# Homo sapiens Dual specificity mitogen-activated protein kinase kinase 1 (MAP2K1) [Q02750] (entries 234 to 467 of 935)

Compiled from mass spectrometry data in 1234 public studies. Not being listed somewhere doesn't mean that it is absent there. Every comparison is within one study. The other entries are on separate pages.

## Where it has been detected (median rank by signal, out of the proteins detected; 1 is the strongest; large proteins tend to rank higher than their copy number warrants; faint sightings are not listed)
- oral squamous cell carcinoma; #1200 of 4600 (1 study)
- UT-7 cells; #1400 of 5900 (1 study)
- lymphoma cell lines; #1800 of 9100 (1 study)
- NCI-H292 cells; #1400 of 6000 (1 study)
- 22Rv1 cells; #1300 of 5100 (8 studies, middle half 1300 to 1800)
- HGEK-16 gingival keratinocytes; #1000 of 3100 (1 study)
- T cells; #1200 of 3900 (6 studies, 590 to 2200)
- mesenchymal stem cells; #1500 of 6300 (3 studies, 640 to 2000)
- SNU-C5 cells; #1700 of 8000 (1 study)
- ovarian clear cell carcinoma cells; #1500 of 6100 (1 study)
- osteosarcoma cells; #1600 of 7100 (1 study)
- CD8+ T cell clones; #1000 of 2800 (1 study)
- placenta barrier model; #1600 of 7000 (1 study)
- HEK293T cells (Homo sapiens with Severe acute respiratory syndrome coronavirus 2); #1400 of 5200 (1 study)
- thymus; #1000 of 3100 (1 study)
- neural progenitor cells; #1500 of 6500 (4 studies, 850 to 1900)
- lymph node perfusate; #720 of 1500 (1 study)
- exocrine pancreas; #1400 of 5800 (2 studies, 1200 to 1700)
- ERα-CALUX cells; #1300 of 4700 (1 study)
- HFF-1 cells (Homo sapiens with Monkeypox virus); #1000 of 3000 (1 study)
- Expi293F cells; #1100 of 3400 (1 study)
- CCRF-CEM cells; #1100 of 3600 (1 study)
- SW1463 cells; #1800 of 8600 (1 study)
- VL-17A cells; #1500 of 6100 (1 study)
- HT-1080 cells; #1300 of 5000 (5 studies, 780 to 2200)
- U-87 MG cells; #1600 of 7400 (3 studies, 270 to 1900)
- HFE cells; #780 of 1700 (1 study)
- synovial fibroblasts; #1200 of 4100 (2 studies, 880 to 1600)
- peripheral blood mononuclear cells; #1500 of 5900 (5 studies, 520 to 1900)
- SUIT-2 cells; #920 of 2300 (2 studies, 890 to 940)
- PNT1A cells; #1400 of 5300 (1 study)
- cancer cell lines; #1600 of 6900 (2 studies, 1100 to 2100)
- hepatocyte spheroids; #1100 of 3200 (3 studies, 740 to 1600)
- HepaRG cells; #940 of 2400 (1 study)
- heart left ventricle; #1600 of 6800 (2 studies, 1000 to 2200)
- intestinal epithelial cell monolayers; #1400 of 5500 (1 study)
- MKN cells; #920 of 2200 (1 study)
- MDA-MB-415 cells; #1200 of 4000 (1 study)
- HT-29 cells; #1700 of 7100 (6 studies, 590 to 2400)
- AC16 cells; #1600 of 6500 (2 studies, 1200 to 2000)
- intervertebral disc (Homo sapiens with Mycobacterium tuberculosis); #730 of 1400 (1 study)
- SK-OV-3 cells; #1400 of 4800 (3 studies, 1000 to 2900)
- Calu-3 cells; #1700 of 7400 (2 studies, 830 to 2500)
- GAMG cells; #1600 of 7000 (2 studies, 1300 to 2000)
- sperm; #1400 of 5000 (5 studies, 720 to 2600)
- dermal fibroblasts; #1500 of 5700 (9 studies, middle half 1100 to 2200)
- MM.1S cells; #1500 of 5600 (8 studies, middle half 1200 to 2300)
- A-498 cells; #1400 of 5300 (2 studies, 820 to 2100)
- skin fibroblasts; #1300 of 4100 (9 studies, middle half 1000 to 1700)
- iPSC-derived astrocytes (Homo sapiens with JC polyomavirus); #1700 of 7600 (1 study)
- HEK293T cells; #1500 of 5400 (43 studies, middle half 1100 to 2100)
- iPSC-derived cardiac cells; #1600 of 6800 (1 study)
- umbilical vein endothelial cells; #1500 of 5600 (4 studies, 800 to 2000)
- fibroblasts; #1600 of 6800 (5 studies, 1300 to 5100)
- HEK293 cells; #1500 of 6000 (45 studies, middle half 1200 to 2000)
- intestinal organoid monolayers (Homo sapiens with microbial community); #1600 of 6300 (1 study)
- MCF7 and T47D cells; #1700 of 7400 (1 study)
- QH cells; #1200 of 3500 (1 study)
- CD34+ bone marrow cells; #1300 of 4100 (1 study)
- Ewing sarcoma cells; #1700 of 7300 (1 study)
- HaCaT cells (Homo sapiens with Human alphaherpesvirus 1); #1500 of 5800 (1 study)
- HPB-ALL cells; #1100 of 3200 (1 study)
- MNT-1 cells; #1500 of 5800 (2 studies, 1300 to 1700)
- SF188 cells; #1100 of 2800 (1 study)
- H1299 cells; #1700 of 7300 (3 studies, 1100 to 2500)
- iPSC-derived myoblasts; #1500 of 5700 (1 study)
- MDA-MB-231 cells; #1400 of 4700 (33 studies, middle half 980 to 1700)
- monocyte-derived macrophages; #1300 of 4300 (9 studies, middle half 660 to 1400)
- A549-hACE2 cells (Homo sapiens with Severe acute respiratory syndrome coronavirus 2); #1700 of 6700 (1 study)
- lung tumor; #1400 of 4700 (5 studies, 920 to 2100)
- LOUCY cells; #1200 of 3600 (1 study)
- cervical squamous cell carcinoma cells; #1600 of 6300 (1 study)
- HK-2 cells (Homo sapiens with Severe acute respiratory syndrome coronavirus 2); #1300 of 4300 (1 study)
- iPSC-derived macrophages; #1400 of 4500 (4 studies, 810 to 2100)
- coronary artery smooth muscle cells; #1200 of 3600 (2 studies, 880 to 1600)
- primary hepatocytes; #1400 of 4900 (3 studies, 1200 to 1500)
- Huh7 cells; #1700 of 7200 (9 studies, middle half 1600 to 2300)
- iPSC-derived cardiomyocytes; #1600 of 6200 (5 studies, 580 to 2700)
- aortic smooth muscle cells; #1500 of 5300 (1 study)
- NCI-H1650 cells; #1200 of 3300 (1 study)
- A549-hACE2 cells; #1700 of 6700 (1 study)
- HPAC cells; #1000 of 2400 (3 studies, 660 to 2300)
- Hep3B2.1-7 cells; #1700 of 6600 (1 study)
- MRC-5 cells; #1400 of 4700 (2 studies, 1000 to 1800)
- A549-ACE2 cells (Homo sapiens with Severe acute respiratory syndrome coronavirus 2); #1600 of 5700 (3 studies, 1300 to 1700)
- K562 cells; #1600 of 6100 (21 studies, middle half 1300 to 2000)
- KG-1 cells; #1600 of 6000 (1 study)
- iPSC-derived cortical neurons; #1500 of 5500 (2 studies, 1200 to 1800)
- dental pulp stem cells; #1400 of 4400 (1 study)
- A431/CCKBR cells; #1200 of 3500 (1 study)
- induced neurons; #1700 of 7000 (4 studies, 1300 to 4200)
- tear fluid; #1200 of 3100 (4 studies, 930 to 1900)
- myoblasts; #1100 of 2700 (2 studies, 680 to 1500)
- WM239A cells; #1800 of 7200 (1 study)
- HPAF-II cells; #1300 of 3800 (2 studies, 670 to 1900)
- cancer-associated fibroblasts; #1700 of 6700 (2 studies, 1300 to 2100)
- skin-derived mast cells; #1300 of 4100 (1 study)
- stem cell-derived cerebral organoids; #1600 of 5600 (1 study)
- KARPAS-45 cells; #1200 of 3400 (1 study)
- coronary artery endothelial cells; #1400 of 4700 (3 studies, 160 to 1500)
- A549-ACE2 cells; #1600 of 5700 (3 studies, 1500 to 1600)
- LS1034 cells; #1900 of 7900 (1 study)
- ovarian tumor; #1800 of 7300 (3 studies, 1300 to 2400)
- A549 cells (Homo sapiens with Influenza B virus); #1500 of 5300 (1 study)
- midbrain organoids; #1400 of 4400 (2 studies, 1200 to 1600)
- pancreatic neuroendocrine neoplasm; #1800 of 7000 (1 study)
- SW1990 cells; #1800 of 7000 (1 study)
- SeAx cells; #1300 of 3500 (1 study)
- metastatic pancreatic ductal adenocarcinoma tumor; #1800 of 7000 (1 study)
- OCI cells; #1100 of 2900 (1 study)
- pancreatic tumor; #1900 of 7600 (3 studies, 1500 to 2500)
- neuroblastoma cells; #1300 of 3800 (1 study)
- iPSC-derived midbrain progenitor cells; #1800 of 6700 (1 study)
- skin tumor; #1700 of 6500 (1 study)
- GP2d cells; #1700 of 6200 (1 study)
- A549-ACE2 cells (Homo sapiens with Severe acute respiratory syndrome-related coronavirus); #1600 of 5700 (1 study)
- NUGC-4 cells; #1000 of 2300 (1 study)
- Huh1 cells; #1600 of 5900 (2 studies, 1500 to 1800)
- Huh7 cells (Homo sapiens with SARS coronavirus); #1700 of 6500 (1 study)
- urinary bladder; #1500 of 4600 (1 study)
- HUVEC-CS cells; #1700 of 5900 (1 study)
- 1321N1 cells; #2200 of 11000 (1 study)
- NCI-H23 cells; #1700 of 6100 (2 studies, 1200 to 2100)
- pancreatic stroma; #1600 of 5300 (1 study)
- lung; #1600 of 5300 (6 studies, 1300 to 1800)
- ACH-3P cells; #1100 of 2600 (1 study)
- PC-3 and PC-3M cells; #1100 of 2600 (1 study)
- Mono-Mac-6 cells; #1700 of 6000 (1 study)
- bladder cancer cell lines; #1500 of 4900 (1 study)
- breast; #1700 of 5900 (3 studies, 1200 to 2800)
- cardiac fibroblasts; #1200 of 3200 (2 studies, 990 to 1500)
- induced hepatocytes; #1700 of 5900 (1 study)
- blastocyst; #1700 of 5800 (1 study)
- myotubes; #1300 of 3500 (2 studies, 770 to 1800)
- NCI-H660 cells; #2100 of 9500 (1 study)
- U251 cells; #1600 of 5400 (3 studies, 1200 to 2200)
- 1BR3-hTERT cells; #1900 of 7400 (1 study)
- enteroids; #1800 of 6300 (1 study)
- jejunal enteroids; #1800 of 6700 (1 study)
- 786-O cells; #970 of 1900 (2 studies, 850 to 1100)
- bile; #1000 of 2000 (2 studies, 670 to 1300)
- hepatocytes; #1400 of 4100 (7 studies, 980 to 2500)
- HCT116 cells; #1600 of 5300 (33 studies, middle half 1200 to 2000)
- MRC-5 cells (Homo sapiens with Simian adenovirus Y25 with Severe acute respiratory syndrome coronavirus 2); #1700 of 5900 (1 study)
- ARPE-19 cells; #1800 of 6600 (2 studies, 930 to 2700)
- MCF-7 cells; #1800 of 6100 (22 studies, middle half 1300 to 2500)
- T47D cells; #1600 of 4800 (7 studies, 1000 to 2000)
- MEG-01 cells; #1900 of 7300 (2 studies, 1800 to 2000)
- left ventricle; #1500 of 4700 (4 studies, 880 to 1900)
- meningioma; #900 of 1600 (2 studies, 540 to 1300)
- AGS cells; #1600 of 5300 (3 studies, 640 to 2000)
- Huh7 cells (Homo sapiens with MERS coronavirus); #1900 of 6900 (1 study)
- WI-38 cells; #1100 of 2500 (1 study)
- A1847 cells; #1500 of 4400 (1 study)
- prostate cancer cells; #2100 of 8400 (2 studies, 1300 to 2900)
- infrarenal aorta; #1100 of 2300 (1 study)
- Hs 766T cells; #1100 of 2400 (2 studies, 920 to 1300)
- T24 cells; #1700 of 5700 (3 studies, 1000 to 3100)
- NALM-6 cells; #2100 of 8100 (1 study)
- OVCAR-8 cells; #1800 of 6300 (2 studies, 800 to 2800)
- LM3 cells; #1700 of 5300 (1 study)
- urothelial tumoroids; #1400 of 3800 (1 study)
- muscle-tendon tissue; #1300 of 3000 (1 study)
- AMO-1 cells; #1400 of 3900 (2 studies, 1400 to 1500)
- renal proximal tubular epithelial cells (Homo sapiens with BK polyomavirus); #2000 of 7500 (1 study)
- skeletal muscle; #1100 of 2100 (16 studies, middle half 930 to 1300)
- A549 cells (Homo sapiens with Human adenovirus C serotype 5); #1700 of 5600 (1 study)
- SKM-1 cells; #1800 of 6000 (1 study)
- double-positive cells; #1800 of 5800 (1 study)
- interventricular septum; #1700 of 5400 (1 study)
- ML-2 cells; #1800 of 5800 (1 study)
- LS180 cells; #2400 of 11000 (1 study)
- sputum; #1100 of 2200 (2 studies, 940 to 1200)
- high-grade glioma; #1400 of 3500 (2 studies, 1200 to 1600)
- cortical organoids; #1600 of 4900 (4 studies, 990 to 2500)
- KM12 cells; #1700 of 5500 (2 studies, 640 to 2800)
- astrocytes; #1500 of 4000 (3 studies, 960 to 2000)
- pancreatic islets; #1600 of 4700 (3 studies, 1600 to 1700)
- DLD-1 cells; #1500 of 4200 (8 studies, middle half 1200 to 1700)
- JeKo-1 cells; #1700 of 5500 (1 study)
- MOLM-13 cells; #2000 of 7600 (2 studies, 1800 to 2300)
- U937 cells; #1700 of 5400 (6 studies, 1300 to 1900)
- MV4-11 cells; #1900 of 6300 (6 studies, 1300 to 2300)
- tumor interstitial fluid; #1100 of 2200 (1 study)
- embryonic stem cells; #2000 of 7200 (5 studies, 1500 to 3200)
- pelvis; #1700 of 5400 (1 study)
- drain fluid; #910 of 1500 (1 study)
- MDA-MB-468 cells; #1900 of 6200 (4 studies, 1000 to 2100)
- LS174T cells; #1600 of 4700 (2 studies, 960 to 2300)
- RS4;11 cells; #1800 of 5800 (1 study)
- PEER cells; #1400 of 3400 (1 study)
- neural stem cells; #2200 of 8400 (2 studies, 1600 to 2800)
- urothelial tumor cells; #1400 of 3700 (1 study)
- SK-BR-3 cells; #1800 of 5600 (3 studies, 1500 to 3400)
- iPSC-derived neuronal cells; #2100 of 7600 (1 study)
- UM-UC-3 cells; #1500 of 4100 (2 studies, 1300 to 1800)
- HEK293A cells; #1600 of 4400 (1 study)
- HSMM-C3 cells; #1500 of 4100 (1 study)
- skeletal muscle fibers; #1100 of 2300 (4 studies, 620 to 1700)
- CD8+ CAR-T cells; #1900 of 6400 (1 study)
- HFFF2 cells; #2000 of 6700 (1 study)
- type 2 skeletal muscle fibers; #1000 of 1900 (1 study)
- cerebral organoids; #1900 of 6100 (7 studies, 960 to 3100)
- bronchoalveolar lavage fluid; #1400 of 3300 (2 studies, 1300 to 1400)
- MelJuSo cells; #1700 of 5000 (2 studies, 1200 to 2200)
- renal proximal tubular epithelial cells; #2100 of 7500 (1 study)
- blood platelets; #1400 of 3200 (3 studies, 1200 to 2000)
- A549 cells (Homo sapiens with Severe acute respiratory syndrome coronavirus 2); #1500 of 4100 (4 studies, 650 to 2000)
- gastric cancer cell lines; #2100 of 7500 (1 study)
- astrocytes (Homo sapiens with Severe acute respiratory syndrome coronavirus 2); #1800 of 5600 (1 study)
- trophectoderm-like cells; #2300 of 8600 (1 study)
- KG-1a cells; #1900 of 6000 (1 study)
- iPSC-derived neurons; #2000 of 6800 (6 studies, 580 to 2700)
- pancreatic duct-like organoids; #1700 of 5000 (2 studies, 1300 to 2100)
- tumor-associated macrophages; #1700 of 4700 (2 studies, 800 to 2500)
- HFFF-TERT fibroblasts (Homo sapiens with Vaccinia virus); #2000 of 6900 (2 studies, 1800 to 2300)
- kidney tubulointerstitium; #2000 of 6800 (1 study)
- SUP-T1 cells; #1400 of 3100 (1 study)
- exocrine pancreas parenchyma; #1200 of 2500 (1 study)
- HPNE cells; #1700 of 4900 (1 study)
- HFF-1 cells; #1700 of 4700 (4 studies, 1200 to 3000)
- right ventricle myocardium; #1300 of 2600 (1 study)
- rectal cancer; #1600 of 4000 (1 study)
- medulloblastoma tumor; #2200 of 8300 (1 study)
- RCC4 cells; #2000 of 6300 (1 study)
- pancreatic stellate cells; #1600 of 4200 (1 study)
- OCI-AML2 cells; #1800 of 5200 (2 studies, 1600 to 2000)
- bone marrow mesenchymal progenitor cells; #1500 of 3500 (1 study)
- neurons; #1900 of 5800 (1 study)
- low-grade serous ovarian cancer cells; #1400 of 3400 (1 study)
- SH-SY5Y cells; #2100 of 7300 (14 studies, middle half 1600 to 2600)
- LX-2 cells; #2100 of 7300 (2 studies, 1800 to 2500)
- OCI-Ly1 cells; #2200 of 7900 (1 study)
- left ventricle myocardium; #1300 of 2700 (2 studies, 1200 to 1400)